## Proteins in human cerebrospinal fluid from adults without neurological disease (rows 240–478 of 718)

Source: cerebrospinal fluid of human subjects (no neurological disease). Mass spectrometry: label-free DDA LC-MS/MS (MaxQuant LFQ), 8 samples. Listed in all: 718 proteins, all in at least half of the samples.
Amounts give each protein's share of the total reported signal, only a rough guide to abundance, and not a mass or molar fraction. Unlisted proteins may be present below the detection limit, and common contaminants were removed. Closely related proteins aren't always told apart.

| Rank | Symbol | Protein | Amount (ppm) | Detected in |
| --- | --- | --- | --- | --- |
| 240 | EXTL2 | Exostosin-like 2 | 170 | 8/8 |
| 241 | MCAM | Cell surface glycoprotein MUC18 | 170 | 8/8 |
| 242 | CPB2 | Carboxypeptidase B2 | 170 | 8/8 |
| 243 | MAN1A1 | Mannosyl-oligosaccharide 1,2-alpha-mannosidase IA | 160 | 8/8 |
| 244 | CGREF1 | Cell growth regulator with EF hand domain protein 1 | 160 | 8/8 |
| 245 | PPIB | Peptidyl-prolyl cis-trans isomerase B | 160 | 8/8 |
| 246 | AGRN | Agrin | 160 | 8/8 |
| 247 | L1CAM | Neural cell adhesion molecule L1 | 160 | 8/8 |
| 248 | NEO1 | Neogenin | 160 | 8/8 |
| 249 | SUSD5 | Sushi domain-containing protein 5 | 150 | 8/8 |
| 250 | GAS6 | Growth arrest-specific protein 6 | 150 | 8/8 |
| 251 | SELENBP1 | Methanethiol oxidase | 150 | 8/8 |
| 252 | SIRPA | Tyrosine-protein phosphatase non-receptor type substrate 1 | 150 | 8/8 |
| 253 | DCN | Decorin | 150 | 8/8 |
| 254 | SEZ6 | Seizure protein 6 homolog | 150 | 8/8 |
| 255 | LYZ | Lysozyme C | 150 | 8/8 |
| 256 | CTSL | Procathepsin L | 140 | 8/8 |
| 257 | TNFRSF21 | Tumor necrosis factor receptor superfamily member 21 | 140 | 8/8 |
| 258 | RTN4R | Reticulon-4 receptor | 140 | 8/8 |
| 259 | GOLM1 | Golgi membrane protein 1 | 140 | 8/8 |
| 260 | SGCE | Epsilon-sarcoglycan | 140 | 8/8 |
| 261 | PLXNB2 | Plexin-B2 | 140 | 8/8 |
| 262 | CTSZ | Cathepsin Z | 140 | 8/8 |
| 263 | ATRN | Attractin | 140 | 8/8 |
| 264 | IGHA2 | Immunoglobulin heavy constant alpha 2 | 140 | 6/8 |
| 265 | QSOX1 | Sulfhydryl oxidase 1 | 130 | 8/8 |
| 266 | OPCML | Opioid-binding protein/cell adhesion molecule | 130 | 8/8 |
| 267 | SEMA3G | Semaphorin-3G | 130 | 8/8 |
| 268 | CA1 | Carbonic anhydrase 1 | 130 | 6/8 |
| 269 | QPCT | Glutaminyl-peptide cyclotransferase | 130 | 8/8 |
| 270 | NID1 | Nidogen-1 | 130 | 8/8 |
| 271 | SERPINA5 | Plasma serine protease inhibitor | 130 | 8/8 |
| 272 | HSPA5 | Endoplasmic reticulum chaperone BiP | 130 | 8/8 |
| 273 | HEXB | Beta-hexosaminidase subunit beta | 130 | 8/8 |
| 274 | PTPRD | Receptor-type tyrosine-protein phosphatase delta | 130 | 8/8 |
| 275 | GNPTG | N-acetylglucosamine-1-phosphotransferase subunit gamma | 130 | 8/8 |
| 276 | ST6GAL2 | Beta-galactoside alpha-2,6-sialyltransferase 2 | 130 | 8/8 |
| 277 | COL1A2 | Collagen alpha-2(I) chain | 120 | 8/8 |
| 278 | BPNT2 | Golgi-resident adenosine 3',5'-bisphosphate 3'-phosphatase | 120 | 8/8 |
| 279 | GAPDH | Glyceraldehyde-3-phosphate dehydrogenase | 120 | 8/8 |
| 280 | LYNX1 | Ly-6/neurotoxin-like protein 1 | 120 | 8/8 |
| 281 | SLITRK1 | SLIT and NTRK-like protein 1 | 120 | 8/8 |
| 282 | DPP7 | Dipeptidyl peptidase 2 | 120 | 8/8 |
| 283 | APOM | Apolipoprotein M | 120 | 8/8 |
| 284 | LYVE1 | Lymphatic vessel endothelial hyaluronic acid receptor 1 | 120 | 8/8 |
| 285 | NID2 | Nidogen-2 | 120 | 8/8 |
| 286 | PENK | Proenkephalin-A | 120 | 8/8 |
| 287 | RGMB | Repulsive guidance molecule B | 120 | 8/8 |
| 288 | HABP2 | Factor VII-activating protease | 120 | 8/8 |
| 289 | IDS | Iduronate 2-sulfatase | 120 | 8/8 |
| 290 | CLSTN3 | Calsyntenin-3 | 120 | 8/8 |
| 291 | SDF4 | 45 kDa calcium-binding protein | 110 | 8/8 |
| 292 | COLEC12 | Collectin-12 | 110 | 8/8 |
| 293 | PRCP | Lysosomal Pro-X carboxypeptidase | 110 | 8/8 |
| 294 | CNTNAP2 | Contactin-associated protein-like 2 | 110 | 8/8 |
| 295 | TCN2 | Transcobalamin-2 | 110 | 8/8 |
| 296 | FSTL4 | Follistatin-related protein 4 | 110 | 8/8 |
| 297 | PTPRG | Receptor-type tyrosine-protein phosphatase gamma | 110 | 8/8 |
| 298 | ADAM22 | Disintegrin and metalloproteinase domain-containing protein 22 | 110 | 8/8 |
| 299 | PRELP | Prolargin | 110 | 8/8 |
| 300 | F10 | Coagulation factor X | 110 | 8/8 |
| 301 | GDA | Guanine deaminase | 110 | 8/8 |
| 302 | MDH1 | Malate dehydrogenase, cytoplasmic | 110 | 8/8 |
| 303 | NPDC1 | Neural proliferation differentiation and control protein 1 | 110 | 8/8 |
| 304 | ENO2 | Gamma-enolase | 110 | 8/8 |
| 305 | VASN | Vasorin | 110 | 8/8 |
| 306 | ENO1 | Alpha-enolase | 100 | 8/8 |
| 307 | EFEMP2 | EGF-containing fibulin-like extracellular matrix protein 2 | 100 | 8/8 |
| 308 | CSF1R | Macrophage colony-stimulating factor 1 receptor | 100 | 8/8 |
| 309 | SPOCK3 | Testican-3 | 100 | 8/8 |
| 310 | AEBP1 | Adipocyte enhancer-binding protein 1 | 100 | 8/8 |
| 311 | ECRG4 | Augurin | 100 | 7/8 |
| 312 | CANT1 | Soluble calcium-activated nucleotidase 1 | 100 | 8/8 |
| 313 | ADAMTS1 | A disintegrin and metalloproteinase with thrombospondin motifs 1 | 100 | 8/8 |
| 314 | QDPR | Dihydropteridine reductase | 99 | 8/8 |
| 315 | PRKCSH | Glucosidase 2 subunit beta | 98 | 8/8 |
| 316 | VSTM2A | V-set and transmembrane domain-containing protein 2A | 98 | 8/8 |
| 317 | SPINT2 | Kunitz-type protease inhibitor 2 | 98 | 8/8 |
| 318 | NICOL1 | NELL2-interacting cell ontogeny regulator 1 | 98 | 8/8 |
| 319 | LMAN2 | Vesicular integral-membrane protein VIP36 | 96 | 8/8 |
| 320 | CPQ | Carboxypeptidase Q | 95 | 8/8 |
| 321 | LDHA | L-lactate dehydrogenase A chain | 95 | 8/8 |
| 322 | TNXB | Tenascin-X | 94 | 8/8 |
| 323 | VCAM1 | Vascular cell adhesion protein 1 | 94 | 8/8 |
| 324 | MAN2A1 | Alpha-mannosidase 2 | 93 | 8/8 |
| 325 | SORCS3 | VPS10 domain-containing receptor SorCS3 | 93 | 8/8 |
| 326 | ICOSLG | ICOS ligand | 93 | 7/8 |
| 327 | CPVL | Probable serine carboxypeptidase CPVL | 92 | 8/8 |
| 328 | ENDOD1 | Endonuclease domain-containing 1 protein | 91 | 8/8 |
| 329 | CHI3L1 | Chitinase-3-like protein 1 | 90 | 8/8 |
| 330 | GPR37L1 | G-protein coupled receptor 37-like 1 | 90 | 8/8 |
| 331 | SPOCK2 | Testican-2 | 88 | 8/8 |
| 332 | RGMA | Repulsive guidance molecule A | 88 | 8/8 |
| 333 | PRG4 | Proteoglycan 4 | 87 | 8/8 |
| 334 | ART3 | Ecto-ADP-ribosyltransferase 3 | 87 | 8/8 |
| 335 | FMOD | Fibromodulin | 86 | 8/8 |
| 336 | IGHG4 | Immunoglobulin heavy constant gamma 4 | 85 | 8/8 |
| 337 | GFRA2 | GDNF family receptor alpha-2 | 85 | 8/8 |
| 338 | CPN2 | Carboxypeptidase N subunit 2 | 85 | 8/8 |
| 339 | PTPRN | Receptor-type tyrosine-protein phosphatase-like N | 84 | 8/8 |
| 340 | APOC2 | Apolipoprotein C-II | 84 | 8/8 |
| 341 | NPTX2 | Neuronal pentraxin-2 | 84 | 7/8 |
| 342 | SPON1 | Spondin-1 | 84 | 8/8 |
| 343 | HEXA | Beta-hexosaminidase subunit alpha | 83 | 8/8 |
| 344 | SMOC1 | SPARC-related modular calcium-binding protein 1 | 83 | 7/8 |
| 345 | FRZB | Secreted frizzled-related protein 3 | 83 | 7/8 |
| 346 | SULF2 | Extracellular sulfatase Sulf-2 | 83 | 8/8 |
| 347 | JCHAIN | Immunoglobulin J chain | 83 | 8/8 |
| 348 | TMEM132D | Transmembrane protein 132D | 82 | 7/8 |
| 349 | TAGLN | Transgelin | 81 | 8/8 |
| 350 | LGALS1 | Galectin-1 | 80 | 8/8 |
| 351 | IGKV3-20 | Immunoglobulin kappa variable 3-20 | 80 | 4/8 |
| 352 | BASP1 | Brain acid soluble protein 1 | 80 | 8/8 |
| 353 | TXN | Thioredoxin | 80 | 8/8 |
| 354 | THBS2 | Thrombospondin-2 | 79 | 8/8 |
| 355 | NRN1 | Neuritin | 79 | 8/8 |
| 356 | PCDH1 | Protocadherin-1 | 78 | 8/8 |
| 357 | TGFBR3 | Transforming growth factor beta receptor type 3 | 77 | 8/8 |
| 358 | SERPINA7 | Thyroxine-binding globulin | 77 | 8/8 |
| 359 | PPIA | Peptidyl-prolyl cis-trans isomerase A | 77 | 8/8 |
| 360 | OLFML3 | Olfactomedin-like protein 3 | 75 | 8/8 |
| 361 | COL3A1 | Collagen alpha-1(III) chain | 75 | 8/8 |
| 362 | CELSR2 | Cadherin EGF LAG seven-pass G-type receptor 2 | 75 | 8/8 |
| 363 | HSP90B1 | Endoplasmin | 73 | 8/8 |
| 364 | MINPP1 | Multiple inositol polyphosphate phosphatase 1 | 72 | 8/8 |
| 365 | F9 | Coagulation factor IX | 72 | 8/8 |
| 366 | PAPLN | Papilin | 72 | 8/8 |
| 367 | AXL | Tyrosine-protein kinase receptor UFO | 71 | 8/8 |
| 368 | CD99L2 | CD99 antigen-like protein 2 | 71 | 8/8 |
| 369 | CLEC11A | C-type lectin domain family 11 member A | 71 | 8/8 |
| 370 | LBP | Lipopolysaccharide-binding protein | 70 | 8/8 |
| 371 | MFAP4 | Microfibril-associated glycoprotein 4 | 70 | 6/8 |
| 372 | GALNT2 | Polypeptide N-acetylgalactosaminyltransferase 2 | 70 | 8/8 |
| 373 | FGFR1 | Fibroblast growth factor receptor 1 | 69 | 8/8 |
| 374 | CTSH | Pro-cathepsin H | 69 | 8/8 |
| 375 | PROC | Vitamin K-dependent protein C | 68 | 8/8 |
| 376 | FETUB | Fetuin-B | 67 | 8/8 |
| 377 | EFNB2 | Ephrin-B2 | 67 | 8/8 |
| 378 | MRC1 | Macrophage mannose receptor 1 | 67 | 8/8 |
| 379 | HBB | Hemoglobin subunit beta | 67 | 8/8 |
| 380 | MMRN2 | Multimerin-2 | 66 | 8/8 |
| 381 | MANBA | Beta-mannosidase | 66 | 8/8 |
| 382 | RTN4RL2 | Reticulon-4 receptor-like 2 | 66 | 8/8 |
| 383 | CTSF | Cathepsin F | 65 | 8/8 |
| 384 | NDRG2 | Protein NDRG2 | 64 | 8/8 |
| 385 | RNASE4 | Ribonuclease 4 | 64 | 8/8 |
| 386 | IGKV4-1 | Immunoglobulin kappa variable 4-1 | 64 | 8/8 |
| 387 | HTRA1 | Serine protease HTRA1 | 64 | 8/8 |
| 388 | FUCA1 | Tissue alpha-L-fucosidase | 63 | 8/8 |
| 389 | ALCAM | CD166 antigen | 63 | 8/8 |
| 390 | LTBP1 | Latent-transforming growth factor beta-binding protein 1 | 63 | 8/8 |
| 391 | CADM4 | Cell adhesion molecule 4 | 61 | 8/8 |
| 392 | GPC1 | Glypican-1 | 61 | 8/8 |
| 393 | MEGF9 | Multiple epidermal growth factor-like domains protein 9 | 59 | 8/8 |
| 394 | CDH6 | Cadherin-6 | 58 | 8/8 |
| 395 | GPR37 | Prosaposin receptor GPR37 | 58 | 8/8 |
| 396 | SORL1 | Sortilin-related receptor | 58 | 8/8 |
| 397 | CHRDL1 | Chordin-like protein 1 | 57 | 8/8 |
| 398 | IGLL5/IGLC1 | Immunoglobulin lambda-like polypeptide 5 | 57 | 8/8 |
| 399 | MOG | Myelin-oligodendrocyte glycoprotein | 57 | 8/8 |
| 400 | THBS4 | Thrombospondin-4 | 56 | 8/8 |
| 401 | OAF | Out at first protein homolog | 56 | 8/8 |
| 402 | FGFR2 | Fibroblast growth factor receptor 2 | 56 | 8/8 |
| 403 | LINGO1 | Leucine-rich repeat and immunoglobulin-like domain-containing nogo receptor-interacting protein 1 | 56 | 7/8 |
| 404 | CFHR2 | Complement factor H-related protein 2 | 56 | 8/8 |
| 405 | SEMA4B | Semaphorin-4B | 55 | 8/8 |
| 406 | PLD4 | 5'-3' exonuclease PLD4 | 55 | 8/8 |
| 407 | LCP1 | Plastin-2 | 53 | 8/8 |
| 408 | PDIA3 | Protein disulfide-isomerase A3 | 53 | 8/8 |
| 409 | PLD3 | 5'-3' exonuclease PLD3 | 53 | 8/8 |
| 410 | NECTIN1 | Nectin-1 | 53 | 8/8 |
| 411 | ATP6AP2 | Renin receptor | 53 | 8/8 |
| 412 | CTBS | Di-N-acetylchitobiase | 53 | 8/8 |
| 413 | HYOU1 | Hypoxia up-regulated protein 1 | 52 | 8/8 |
| 414 | CCL14 | C-C motif chemokine 14 | 52 | 8/8 |
| 415 | CDH15 | Cadherin-15 | 52 | 7/8 |
| 416 | SHBG | Sex hormone-binding globulin | 52 | 7/8 |
| 417 | CHI3L2 | Chitinase-3-like protein 2 | 51 | 8/8 |
| 418 | GSTP1 | Glutathione S-transferase P | 51 | 8/8 |
| 419 | COCH | Cochlin | 51 | 8/8 |
| 420 | PARK7 | Parkinson disease protein 7 | 51 | 8/8 |
| 421 | CXCL16 | C-X-C motif chemokine 16 | 50 | 8/8 |
| 422 | GPLD1 | Phosphatidylinositol-glycan-specific phospholipase D | 49 | 7/8 |
| 423 | PRRT3 | Proline-rich transmembrane protein 3 | 49 | 8/8 |
| 424 | LAMP2 | Lysosome-associated membrane glycoprotein 2 | 48 | 7/8 |
| 425 | PTPRS | Receptor-type tyrosine-protein phosphatase S | 48 | 8/8 |
| 426 | UBA52/RPS27A/UBB/… | Ubiquitin-ribosomal protein eL40 fusion protein | 47 | 8/8 |
| 427 | CDH4 | Cadherin-4 | 47 | 8/8 |
| 428 | C1RL | Complement C1r subcomponent-like protein | 47 | 8/8 |
| 429 | CST6 | Cystatin-M | 47 | 8/8 |
| 430 | YWHAZ | 14-3-3 protein zeta/delta | 47 | 8/8 |
| 431 | PGK1 | Phosphoglycerate kinase 1 | 46 | 8/8 |
| 432 | PFN1 | Profilin-1 | 46 | 8/8 |
| 433 | SLITRK4 | SLIT and NTRK-like protein 4 | 46 | 7/8 |
| 434 | GANAB | Neutral alpha-glucosidase AB | 46 | 7/8 |
| 435 | ADGRL3 | Adhesion G protein-coupled receptor L3 | 45 | 8/8 |
| 436 | PCDHAC2 | Protocadherin alpha-C2 | 45 | 8/8 |
| 437 | CDH5 | Cadherin-5 | 45 | 8/8 |
| 438 | DDR1 | Epithelial discoidin domain-containing receptor 1 | 45 | 8/8 |
| 439 | APOL1 | Apolipoprotein L1 | 44 | 8/8 |
| 440 | PGAM1 | Phosphoglycerate mutase 1 | 43 | 8/8 |
| 441 | GGH | Gamma-glutamyl hydrolase | 43 | 8/8 |
| 442 | PRDX1 | Peroxiredoxin-1 | 43 | 8/8 |
| 443 | B3GNT2 | N-acetyllactosaminide beta-1,3-N-acetylglucosaminyltransferase 2 | 43 | 7/8 |
| 444 | PRDX2 | Peroxiredoxin-2 | 43 | 8/8 |
| 445 | CADM2 | Cell adhesion molecule 2 | 43 | 7/8 |
| 446 | SORT1 | Sortilin | 43 | 8/8 |
| 447 | LAMA2 | Laminin subunit alpha-2 | 40 | 8/8 |
| 448 | LAMP1 | Lysosome-associated membrane glycoprotein 1 | 40 | 8/8 |
| 449 | PROCR | Endothelial protein C receptor | 40 | 8/8 |
| 450 | MST1 | Hepatocyte growth factor-like protein | 40 | 8/8 |
| 451 | FBN1 | Fibrillin-1 | 40 | 8/8 |
| 452 | PLXDC1 | Plexin domain-containing protein 1 | 40 | 8/8 |
| 453 | ADGRB2 | Adhesion G protein-coupled receptor B2 | 39 | 7/8 |
| 454 | INAFM2 | Putative transmembrane protein INAFM2 | 39 | 7/8 |
| 455 | ICAM5 | Intercellular adhesion molecule 5 | 39 | 7/8 |
| 456 | GDI1 | Rab GDP dissociation inhibitor alpha | 39 | 8/8 |
| 457 | LTBP2 | Latent-transforming growth factor beta-binding protein 2 | 38 | 8/8 |
| 458 | PCDHGC5 | Protocadherin gamma-C5 | 38 | 7/8 |
| 459 | WFDC2 | WAP four-disulfide core domain protein 2 | 38 | 8/8 |
| 460 | SHISA5 | Protein shisa-5 | 38 | 8/8 |
| 461 | IGKV3-15/IGKV3D-15/IGKV3D-7 | Immunoglobulin kappa variable 3-15 | 38 | 6/8 |
| 462 | KIT | Mast/stem cell growth factor receptor Kit | 37 | 8/8 |
| 463 | OLFM1 | Noelin | 37 | 8/8 |
| 464 | FCGR3A | Low affinity immunoglobulin gamma Fc region receptor III-A | 36 | 8/8 |
| 465 | CD99 | CD99 antigen | 36 | 8/8 |
| 466 | HGFAC | Hepatocyte growth factor activator serine protease | 36 | 8/8 |
| 467 | MSN | Moesin | 35 | 8/8 |
| 468 | MIA | Melanoma-derived growth regulatory protein | 35 | 5/8 |
| 469 | SLC3A2 | Amino acid transporter heavy chain SLC3A2 | 35 | 8/8 |
| 470 | ASAH1 | Acid ceramidase | 35 | 8/8 |
| 471 | BCHE | Cholinesterase | 35 | 7/8 |
| 472 | PRAP1 | Proline-rich acidic protein 1 | 34 | 8/8 |
| 473 | CDH8 | Cadherin-8 | 34 | 8/8 |
| 474 | TREM2 | Triggering receptor expressed on myeloid cells 2 | 34 | 8/8 |
| 475 | ITIH3 | Inter-alpha-trypsin inhibitor heavy chain H3 | 33 | 8/8 |
| 476 | WBP2 | WW domain-binding protein 2 | 33 | 7/8 |
| 477 | HPR | Haptoglobin-related protein | 33 | 8/8 |
| 478 | NTRK2 | BDNF/NT-3 growth factors receptor | 33 | 7/8 |